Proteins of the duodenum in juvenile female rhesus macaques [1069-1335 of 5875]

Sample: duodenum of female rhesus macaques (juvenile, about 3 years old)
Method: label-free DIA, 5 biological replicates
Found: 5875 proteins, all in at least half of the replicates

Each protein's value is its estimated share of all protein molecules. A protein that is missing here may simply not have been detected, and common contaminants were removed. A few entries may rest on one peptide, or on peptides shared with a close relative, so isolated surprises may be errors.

| id | description | amount (ppm) | detected in |
| --- | --- | --- | --- |
| ATP6V1B2 | Vacuolar proton pump subunit B | 85 | 5/5 |
| A0A1D5QSP9 |  | 85 | 5/5 |
| MARC2 | Mitochondrial amidoxime reducing component 2 | 85 | 5/5 |
| DDAH1 | Dimethylarginine dimethylaminohydrolase 1 | 85 | 5/5 |
| MYO1A | Unconventional myosin-Ia | 84 | 5/5 |
| EGK_09508 | Tubulin beta chain | 84 | 5/5 |
| TOMM20 | Mitochondrial import receptor subunit TOM20 homolog | 84 | 5/5 |
| HDGF | Heparin binding growth factor | 84 | 5/5 |
| NSDHL | Sterol-4-alpha-carboxylate 3-dehydrogenase, decarboxylating | 84 | 5/5 |
| DUSP3 | Dual specificity protein phosphatase | 84 | 5/5 |
| H9H2Z1 |  | 84 | 5/5 |
| GLRX5 | Glutaredoxin-related protein 5, mitochondrial | 83 | 5/5 |
| PFKP | ATP-dependent 6-phosphofructokinase | 83 | 5/5 |
| ABRACL | Costars family protein ABRACL | 83 | 5/5 |
| A0A1D5QTJ0 |  | 83 | 5/5 |
| F7HAW1 |  | 82 | 5/5 |
| TFG | Protein TFG isoform 1 | 82 | 5/5 |
| FMO1 | Flavin-containing monooxygenase | 82 | 4/5 |
| SYNGR2 | Synaptogyrin | 82 | 5/5 |
| EGK_00864 | Hyaluronan/mRNA-binding protein domain-containing protein | 82 | 5/5 |
| LOC711174 | Large ribosomal subunit protein eL21 | 82 | 5/5 |
| F7EGP4 |  | 82 | 5/5 |
| SORBS2 | Sorbin and SH3 domain containing 2 | 81 | 5/5 |
| A0A1D5R8E2 |  | 81 | 5/5 |
| HACD2 | Very-long-chain (3R)-3-hydroxyacyl-CoA dehydratase | 81 | 4/5 |
| F6W4Z5 |  | 81 | 5/5 |
| F7GF27 |  | 81 | 5/5 |
| H9H2M7 |  | 81 | 5/5 |
| DDB1 | DNA damage-binding protein 1 | 80 | 5/5 |
| HSD17B11 | Estradiol 17-beta-dehydrogenase 11 | 80 | 5/5 |
| SERPINA3 | Alpha-1-antichymotrypsin | 80 | 5/5 |
| RUVBL2 | RuvB-like helicase | 80 | 5/5 |
| CRK | Adapter molecule crk | 80 | 5/5 |
| EGK_06873 | Adrenal ferredoxin | 80 | 5/5 |
| EGK_09938 | Endophilin-A2 | 80 | 5/5 |
| IQGAP2 | Ras GTPase-activating-like protein IQGAP2 | 80 | 5/5 |
| EHHADH | Peroxisomal bifunctional enzyme | 80 | 5/5 |
| ND3 | NADH-ubiquinone oxidoreductase chain 3 | 80 | 5/5 |
| EGK_05273 | Echinoderm microtubule-associated protein-like 4 | 80 | 5/5 |
| EGK_04259 | Cytochrome c oxidase subunit | 79 | 5/5 |
| USO1 | General vesicular transport factor p115 | 79 | 5/5 |
| EFTUD2 | 116 kDa U5 small nuclear ribonucleoprotein component | 79 | 5/5 |
| A0A1D5RIA2 |  | 79 | 5/5 |
| AP2B1 | AP complex subunit beta | 79 | 5/5 |
| G7N6T5 |  | 79 | 5/5 |
| VTN | Vitronectin | 79 | 5/5 |
| KIF5B | Kinesin-like protein | 79 | 5/5 |
| CRYL1 | L-gulonate 3-dehydrogenase | 79 | 5/5 |
| UBE2D1 | CDGSH iron-sulfur domain-containing protein 1 | 79 | 5/5 |
| F7GKI2 |  | 79 | 5/5 |
| CASP6 | Caspase-6 | 79 | 5/5 |
| F6QPG9 |  | 79 | 5/5 |
| HMGA1 | High mobility group protein HMG-I/HMG-Y | 79 | 5/5 |
| NAP1L4 | Nucleosome assembly protein 1 like 4 | 79 | 5/5 |
| GPX1 | Glutathione peroxidase | 79 | 5/5 |
| RBBP4 | RB binding protein 4, chromatin remodeling factor | 78 | 5/5 |
| GM2A | Ganglioside GM2 activator | 78 | 5/5 |
| REEP6 | Receptor expression-enhancing protein | 78 | 5/5 |
| PARP1 | Poly [ADP-ribose] polymerase | 78 | 5/5 |
| A0A1D5Q4S4 |  | 78 | 5/5 |
| TM9SF2 | Transmembrane 9 superfamily member | 78 | 5/5 |
| PSMD11 | 26S proteasome non-ATPase regulatory subunit 11 | 78 | 5/5 |
| LDHD | Probable D-lactate dehydrogenase, mitochondrial | 77 | 5/5 |
| ITGA1 | Integrin alpha-1 | 77 | 5/5 |
| EGK_04326 | GOLD domain-containing protein | 77 | 5/5 |
| EGK_11809 | Histidine-rich glycoprotein | 77 | 5/5 |
| NOP58 | Nucleolar protein 58 | 77 | 5/5 |
| GRB2 | Growth factor receptor-bound protein 2 | 77 | 5/5 |
| HSP90AA1 | Heat shock protein HSP 90-alpha isoform 2 | 77 | 5/5 |
| F6ZNB8 |  | 77 | 5/5 |
| PCYOX1 | Prenylcysteine oxidase 1 | 77 | 5/5 |
| NDUFA11 | NADH dehydrogenase [ubiquinone] 1 alpha subcomplex subunit 11 | 76 | 5/5 |
| LYZF1 | Lysozyme C | 76 | 5/5 |
| EGK_17166 | Clathrin light chain | 76 | 5/5 |
| F6TM49 |  | 76 | 5/5 |
| EGK_01923 | Cell surface A33 antigen | 76 | 5/5 |
| BCAP31 | B-cell receptor-associated protein | 76 | 5/5 |
| S100A4 | Protein S100 | 76 | 5/5 |
| TFAM | Transcription factor A, mitochondrial | 76 | 5/5 |
| EGK_18661 | Mammalian defensins domain-containing protein | 76 | 4/5 |
| ACTN2 | F-actin cross-linking protein | 76 | 5/5 |
| F7FM98 |  | 76 | 5/5 |
| DPP3 | Dipeptidyl peptidase 3 | 76 | 5/5 |
| HSDL2 | Hydroxysteroid dehydrogenase-like protein 2 | 76 | 5/5 |
| CHDH | Choline dehydrogenase | 76 | 5/5 |
| RAC2 | small monomeric GTPase | 76 | 5/5 |
| A0A1D5R5M1 |  | 75 | 5/5 |
| EGK_04990 | Protein phosphatase 1 regulatory subunit 7 | 75 | 5/5 |
| DHX15 | ATP-dependent RNA helicase DHX15 | 75 | 5/5 |
| HINT1 | Histidine triad nucleotide-binding protein 1 | 75 | 5/5 |
| F7FEL4 |  | 75 | 5/5 |
| SERPINB1 | Leukocyte elastase inhibitor | 75 | 5/5 |
| PSMA1 | Proteasome subunit alpha type | 75 | 5/5 |
| CACYBP | Calcyclin-binding protein | 75 | 5/5 |
| MTPN | Myotrophin | 75 | 5/5 |
| EGK_14800 | High mobility group protein HMG-I/HMG-Y | 75 | 5/5 |
| EGK_19765 | small monomeric GTPase | 75 | 5/5 |
| QDPR | Dihydropteridine reductase | 75 | 5/5 |
| A0A1D5R057 |  | 75 | 5/5 |
| ACTR1A | Actin related protein 1A | 75 | 5/5 |
| EGK_03638 | LIM zinc-binding domain-containing protein | 74 | 5/5 |
| A0A1D5Q686 |  | 74 | 5/5 |
| Mamu-A1 | MHC class I antigen | 74 | 5/5 |
| A0A1D5QJQ3 |  | 74 | 5/5 |
| USP5 | Ubiquitin carboxyl-terminal hydrolase | 74 | 5/5 |
| EGK_11375 | Mucin 13, cell surface associated | 74 | 5/5 |
| A0A1D5RIU6 |  | 74 | 5/5 |
| CASC4 | Protein GOLM2 | 74 | 5/5 |
| PSMB10 | Proteasome subunit beta | 74 | 5/5 |
| ACAD11 | Acyl-CoA dehydrogenase family member 11 | 73 | 5/5 |
| GNAQ | Guanine nucleotide-binding protein subunit alpha | 73 | 5/5 |
| TIMM9 | Mitochondrial import inner membrane translocase subunit | 73 | 5/5 |
| MAT2B | Methionine adenosyltransferase 2 subunit beta | 73 | 5/5 |
| ACTR1B | Actin related protein 1B | 73 | 5/5 |
| SLC25A12 | Calcium-binding mitochondrial carrier protein Aralar1 | 73 | 5/5 |
| HSPG2 | Basement membrane-specific heparan sulfate proteoglycan core protein | 73 | 5/5 |
| PORCN | Protein-serine O-palmitoleoyltransferase porcupine | 72 | 3/5 |
| EGK_03077 | E3 ubiquitin-protein ligase RBX1 | 72 | 5/5 |
| GSTM3 | Glutathione S-transferase | 72 | 5/5 |
| FBL | Fibrillarin | 72 | 5/5 |
| DNAJB1 | DnaJ heat shock protein family (Hsp40) member B1 | 72 | 5/5 |
| VMA21 | Vacuolar ATPase assembly integral membrane protein VMA21 | 72 | 5/5 |
| PPP1CB | Serine/threonine-protein phosphatase | 72 | 5/5 |
| NDUFB7 | NADH dehydrogenase [ubiquinone] 1 beta subcomplex subunit 7 | 72 | 5/5 |
| GOLM1 | Golgi membrane protein 1 | 71 | 5/5 |
| SEC23A | Protein transport protein SEC23 | 71 | 5/5 |
| BSG | Basigin | 71 | 5/5 |
| A0A1D5QPG0 |  | 71 | 5/5 |
| EMILIN1 | EMILIN-1 | 71 | 5/5 |
| GLG1 | Golgi apparatus protein 1 | 71 | 5/5 |
| A0A1D5QIE6 |  | 71 | 5/5 |
| BLVRA | Biliverdin reductase A | 71 | 5/5 |
| EGK_05841 | VWFD domain-containing protein | 70 | 5/5 |
| MARS1 | Methionine--tRNA ligase, cytoplasmic | 70 | 5/5 |
| A0A1D5Q4F9 |  | 70 | 5/5 |
| EGK_13536 | Transferrin receptor protein 2 | 70 | 5/5 |
| PDCD5 | Programmed cell death protein 5 | 70 | 5/5 |
| COL15A1 | Collagen alpha-1(XV) chain | 70 | 5/5 |
| A0A1D5QQ74 |  | 70 | 5/5 |
| A0A0H4LDU5 | Immunglobulin light chain variable region | 70 | 5/5 |
| SNRPA1 | Small nuclear ribonucleoprotein polypeptide A' | 70 | 5/5 |
| A0A1D5Q3R0 |  | 70 | 5/5 |
| PSMD2 | 26S proteasome non-ATPase regulatory subunit 2 | 69 | 5/5 |
| EIF3D | Eukaryotic translation initiation factor 3 subunit D | 69 | 5/5 |
| PCBD1 | Pterin-4-alpha-carbinolamine dehydratase | 69 | 5/5 |
| THEM4 | Acyl-coenzyme A thioesterase THEM4 | 69 | 5/5 |
| ARL6IP5 | PRA1 family protein | 69 | 5/5 |
| CTSC | Dipeptidyl peptidase 1 | 69 | 5/5 |
| HIBADH | 3-hydroxyisobutyrate dehydrogenase | 69 | 5/5 |
| F7EKA5 |  | 69 | 5/5 |
| SARNP | SAP domain-containing ribonucleoprotein | 69 | 5/5 |
| PSMB8 | Proteasome subunit beta | 69 | 5/5 |
| F7GJF0 |  | 69 | 5/5 |
| A0A1D5Q622 |  | 69 | 5/5 |
| F6QJ72 |  | 69 | 5/5 |
| NDUFS5 | NADH dehydrogenase [ubiquinone] iron-sulfur protein 5 | 68 | 5/5 |
| MAGOH | Protein mago nashi homolog | 68 | 5/5 |
| ATP2B1 | Calcium-transporting ATPase | 68 | 5/5 |
| REG1B | Rerating islet-derived 1 beta | 68 | 5/5 |
| RANBP1 | Ran-specific GTPase-activating protein | 68 | 5/5 |
| TXNDC17 | Thioredoxin domain-containing protein 17 | 68 | 5/5 |
| F6SHW5 |  | 68 | 5/5 |
| ACOX1 | Acyl-coenzyme A oxidase | 68 | 5/5 |
| SNX1 | Sorting nexin-1 | 68 | 5/5 |
| PYGB | Alpha-1,4 glucan phosphorylase | 68 | 5/5 |
| SAMM50 | SAMM50 sorting and assembly machinery component | 68 | 5/5 |
| RARS1 | Arginine--tRNA ligase, cytoplasmic | 67 | 5/5 |
| ATP5MJ | ATP synthase membrane subunit j | 67 | 5/5 |
| EPB41L3 | Erythrocyte membrane protein band 4.1 like 3 | 67 | 5/5 |
| PAFAH1B1 | Platelet-activating factor acetylhydrolase IB subunit alpha | 67 | 5/5 |
| NUDC | Nuclear migration protein nudC | 67 | 5/5 |
| F6WYP5 |  | 67 | 5/5 |
| FIS1 | Claudin | 67 | 5/5 |
| ELOC | Elongin-C | 67 | 5/5 |
| FDPS | Farnesyl pyrophosphate synthase | 67 | 5/5 |
| A0A1D5Q4F5 |  | 66 | 5/5 |
| XPNPEP1 | Xaa-Pro aminopeptidase 1 | 66 | 5/5 |
| EGK_08492 | Gastric inhibitory polypeptide | 66 | 5/5 |
| CAMK2G | calcium/calmodulin-dependent protein kinase | 66 | 5/5 |
| KRAS | small monomeric GTPase | 66 | 5/5 |
| PDXK | Pyridoxal kinase | 66 | 5/5 |
| A0A0H4LJM0 | Immunglobulin light chain variable region | 66 | 5/5 |
| PSMC5 | 26S proteasome regulatory subunit 8 | 65 | 5/5 |
| DHDH | Trans-1,2-dihydrobenzene-1,2-diol dehydrogenase | 65 | 5/5 |
| ORM1 | Alpha-1-acid glycoprotein | 65 | 5/5 |
| A0A1D5Q2R6 | Purine rich element binding protein A | 65 | 5/5 |
| LETM1 | Mitochondrial proton/calcium exchanger protein | 65 | 5/5 |
| EGK_05843 | Uncharacterized protein | 65 | 5/5 |
| EGK_18954 | Transcription elongation factor | 65 | 5/5 |
| GARS1 | Glycine--tRNA ligase | 65 | 5/5 |
| TWF1 | Twinfilin-1 | 64 | 5/5 |
| EGK_14010 | 26S proteasome regulatory subunit 7 | 64 | 5/5 |
| HINT2 | Histidine triad nucleotide binding protein 2 | 64 | 5/5 |
| A0A1D5QC89 |  | 64 | 4/5 |
| H9H302 | Immunoglobulin lambda variable 3-9 | 64 | 5/5 |
| RAB1A | RAB1A, member RAS onco family | 64 | 5/5 |
| EGK_18323 | Enhancer of rudimentary homolog | 64 | 5/5 |
| A0A1D5R1V4 |  | 64 | 5/5 |
| A0A1D5Q1K6 |  | 64 | 5/5 |
| A0A1D5R0P8 |  | 64 | 5/5 |
| CHMP4B | Charged multivesicular body protein 4B | 63 | 5/5 |
| EIF3F | Eukaryotic translation initiation factor 3 subunit F | 63 | 5/5 |
| SULT1A3 | Sulfotransferase | 63 | 5/5 |
| A0A1D5Q7Z2 |  | 63 | 3/5 |
| EGK_09507 | AFG3-like protein 2 | 63 | 5/5 |
| EIF2S2 | Eukaryotic translation initiation factor 2 subunit 2 | 63 | 5/5 |
| API5 | Apoptosis inhibitor 5 | 63 | 5/5 |
| PSMC3 | 26S proteasome regulatory subunit 6A | 63 | 5/5 |
| OTUB1 | Ubiquitin thioesterase OTUB1 | 63 | 5/5 |
| EGK_19726 | SEC24 homolog C, COPII coat complex component | 63 | 5/5 |
| DSE | Dermatan sulfate epimerase | 63 | 5/5 |
| A0A1D5QG00 |  | 63 | 4/5 |
| F7CSP8 |  | 63 | 5/5 |
| FANCI | FA complementation group I | 63 | 5/5 |
| A0A1D5R5X7 |  | 62 | 5/5 |
| SNX5 | Sorting nexin 5 | 62 | 5/5 |
| RPL28 | Large ribosomal subunit protein eL28 | 62 | 5/5 |
| A0A1D5QWM5 |  | 62 | 5/5 |
| TMEM65 | Transmembrane protein 65 | 62 | 5/5 |
| TOMM40 | Mitochondrial import receptor subunit TOM40 homolog | 62 | 5/5 |
| RTN3 | Reticulon | 62 | 5/5 |
| PSMD14 | 26S proteasome non-ATPase regulatory subunit 14 | 62 | 5/5 |
| EGK_21164 | Ig-like domain-containing protein | 62 | 5/5 |
| SAFB | Scaffold attachment factor B1 isoform 3 | 62 | 5/5 |
| AHRR | Programmed cell death protein 6 | 62 | 5/5 |
| A0A1D5Q182 |  | 62 | 5/5 |
| OGDHL | 2-oxoglutarate dehydrogenase-like, mitochondrial | 62 | 5/5 |
| PFDN2 | Prefoldin subunit 2 | 61 | 5/5 |
| PREP | Prolyl endopeptidase | 61 | 5/5 |
| A0A1D5RF74 |  | 61 | 5/5 |
| A0A1D5Q7J2 |  | 61 | 5/5 |
| CD36 | Platelet glycoprotein 4 | 61 | 5/5 |
| PCYT2 | ethanolamine-phosphate cytidylyltransferase | 61 | 5/5 |
| HM13 | Histocompatibility minor 13 | 61 | 5/5 |
| PSMD3 | 26S proteasome non-ATPase regulatory subunit 3 | 61 | 5/5 |
| PCNA | DNA sliding clamp PCNA | 61 | 5/5 |
| EGK_01687 | 40S ribosomal protein S25 | 61 | 5/5 |
| CTNNB1 | Catenin beta-1 | 61 | 5/5 |
| A0A1D5QJU5 |  | 61 | 5/5 |
| LOC723314 | Uncharacterized protein | 61 | 5/5 |
| HRSP12 | 2-iminobutanoate/2-iminopropanoate deaminase | 61 | 5/5 |
| A0A1D5QYQ7 |  | 61 | 5/5 |
| ND5 | NADH-ubiquinone oxidoreductase chain 5 | 61 | 5/5 |
| TMOD3 | Tropomodulin-3 | 60 | 5/5 |
| PDZK1 | Na(+)/H(+) exchange regulatory cofactor NHE-RF3 | 60 | 5/5 |
| PNP | Purine nucleoside phosphorylase | 60 | 5/5 |
| CD47 | Leukocyte surface antigen CD47 | 60 | 5/5 |
| TM9SF4 | Transmembrane 9 superfamily member | 60 | 5/5 |
| MYADM | Myeloid-associated differentiation marker | 60 | 5/5 |
| EIF3B | Eukaryotic translation initiation factor 3 subunit B | 60 | 5/5 |
| EPB41L2 | Erythrocyte membrane protein band 4.1 like 2 | 60 | 5/5 |
| USP14 | Ubiquitin carboxyl-terminal hydrolase | 60 | 5/5 |
| DNM1L | Dynamin-1-like protein | 60 | 5/5 |
| PAICS | Bifunctional phosphoribosylaminoimidazole carboxylase/phosphoribosylaminoimidazole succinocarboxamide synthetase | 60 | 5/5 |
| CEP290 | Centrosomal protein of 290 kDa | 60 | 5/5 |
| DSP | Desmoplakin | 60 | 5/5 |
| MYO1B | Unconventional myosin-Ib | 59 | 5/5 |
| EGK_10595 | ADF-H domain-containing protein | 59 | 5/5 |
| A0A1D5R940 | Ig-like domain-containing protein | 59 | 4/5 |
| COL18A1 | Collagen alpha-1(XVIII) chain isoform 2 | 59 | 5/5 |
| STK39 | non-specific serine/threonine protein kinase | 59 | 5/5 |
| LSAMP | Limbic system associated membrane protein | 59 | 4/5 |
| F7GYA0 |  | 59 | 5/5 |
| IDH3B | Isocitrate dehydrogenase [NAD] subunit, mitochondrial | 59 | 5/5 |
| ACSS1 | Acetyl-coenzyme A synthetase | 59 | 5/5 |
| A0A1D5Q7F7 |  | 59 | 5/5 |
| LRRC47 | Leucine-rich repeat-containing protein 47 | 59 | 5/5 |